LOC100306590 Glutathione peroxidase in Glycine max

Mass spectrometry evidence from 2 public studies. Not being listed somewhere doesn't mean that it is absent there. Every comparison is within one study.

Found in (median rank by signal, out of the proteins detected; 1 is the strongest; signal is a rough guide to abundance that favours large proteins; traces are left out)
* leaf: no. 810 of 7200 (1 study)
* root: no. 3700 of 5500 (1 study)

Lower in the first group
* flooding (2 days) vs non-flooded, in wild type, in roots including hypocotyl of 4-day-old soybean seedlings, cultivar Enrei: quantified only in WT control (n=3)